Proteins in small extracellular vesicles from mouse MIN6 beta cells exposed to pro-inflammatory cytokines compared with untreated cells

MIN6 mouse insulinoma cells, a model of pancreatic beta cells, were cultured with or without pro-inflammatory cytokines to mimic the inflamed islet in diabetes. Small extracellular vesicles were pelleted from the medium and their proteins were compared by label-free mass spectrometry. Such cytokines activate interferon and NF-kB signalling in beta cells, which induces chemokines and antigen-presentation machinery and impairs insulin secretion.

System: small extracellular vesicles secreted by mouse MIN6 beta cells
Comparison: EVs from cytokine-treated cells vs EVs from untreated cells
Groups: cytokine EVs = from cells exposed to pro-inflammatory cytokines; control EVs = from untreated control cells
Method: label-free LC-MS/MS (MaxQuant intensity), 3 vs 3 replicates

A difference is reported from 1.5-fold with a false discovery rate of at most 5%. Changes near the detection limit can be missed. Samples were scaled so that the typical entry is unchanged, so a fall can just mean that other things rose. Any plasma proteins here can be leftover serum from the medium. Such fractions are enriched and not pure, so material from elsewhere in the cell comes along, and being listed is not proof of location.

Of 875 proteins compared, 13 were higher and 28 lower in “cytokine EVs” than in “control EVs”.

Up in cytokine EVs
Ugdh, UDP-glucose 6-dehydrogenase — 17×, q=0.04

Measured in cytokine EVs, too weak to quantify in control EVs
Cxcl9, C-X-C motif chemokine 9 — 3/3 replicates
Gbp2, Guanylate-binding protein 2 — 3/3 replicates
Iigp1, Interferon-inducible GTPase 1 — 3/3 replicates
H2ac21, Histone H2A type 2-B — 3/3 replicates
Cxcl10, C-X-C motif chemokine 10 — 3/3 replicates
H2-Q8, H-2 class I histocompatibility antigen, Q8 alpha chain — 3/3 replicates
Akr1e2, 1,5-anhydro-D-fructose reductase — 3/3 replicates
Shmt1, Serine hydroxymethyltransferase, cytosolic — 3/3 replicates
Dcxr, L-xylulose reductase — 3/3 replicates
H2-D1/H2-L, H-2 class I histocompatibility antigen, D-B alpha chain — 3/3 replicates
Gpd1, Glycerol-3-phosphate dehydrogenase [NAD(+)], cytoplasmic — 3/3 replicates
Rnpep, Aminopeptidase B — 3/3 replicates

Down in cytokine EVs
Chgb, Secretogranin-1 — 380×, q=0.01
Chga, Chromogranin-A — 250×, q=0.01
Gaa, Lysosomal alpha-glucosidase — 97×, q=0.01
Ero1b, ERO1-like protein beta — 31×, q=0.01
Hexa, Beta-hexosaminidase subunit alpha — 24×, q=0.05
Hmgb2, High mobility group protein B2 — 24×, q=0.03
Ttyh2, Protein tweety homolog 2 — 19×, q=0.05
Naga, Alpha-N-acetylgalactosaminidase — 14×, q=0.03
Npm1, Nucleophosmin — 9.4×, q=0.05
Cpe, Carboxypeptidase E — 5.9×, q=0.05

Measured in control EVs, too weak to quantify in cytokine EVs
Npy, Pro-neuropeptide Y — 3/3 replicates
Igf2, Insulin-like growth factor 2 — 3/3 replicates
Emilin1, EMILIN-1 — 3/3 replicates
Tpp1, Tripeptidyl-peptidase 1 — 3/3 replicates
Gcg, Pro-glucagon — 3/3 replicates
Pdyn, Proenkephalin-B — 3/3 replicates
Sf3a3, Splicing factor 3A subunit 3 — 3/3 replicates
Ldlr, Low-density lipoprotein receptor — 3/3 replicates
Plod1, Procollagen-lysine,2-oxoglutarate 5-dioxygenase 1 — 3/3 replicates
Neu1, Sialidase-1 — 3/3 replicates
Ist1, IST1 homolog — 3/3 replicates
Ggh, Gamma-glutamyl hydrolase — 3/3 replicates
Man2b1, Lysosomal alpha-mannosidase — 3/3 replicates
Nucks1, Nuclear ubiquitous casein and cyclin-dependent kinase substrate 1 — 3/3 replicates
Ctsl, Procathepsin L — 3/3 replicates
Rab27a, Ras-related protein Rab-27A — 3/3 replicates
Aplp2, Amyloid beta precursor like protein 2 — 3/3 replicates
Scpep1, Retinoid-inducible serine carboxypeptidase — 3/3 replicates

Interferon-induced proteins were detected only in vesicles from cytokine-treated cells, including the chemokines Cxcl9 and Cxcl10, the GTPases Gbp2 and Iigp1, and MHC class I chains. The secretory-granule proteins chromogranin-A and secretogranin-1 were much lower, and neuropeptide Y and proglucagon were not detected in vesicles from treated cells. Several lysosomal hydrolases were also lower, so the changes reach beyond granule cargo. Because both groups came from one cell line, the differences reflect vesicle cargo and not a change in the kinds of cells present.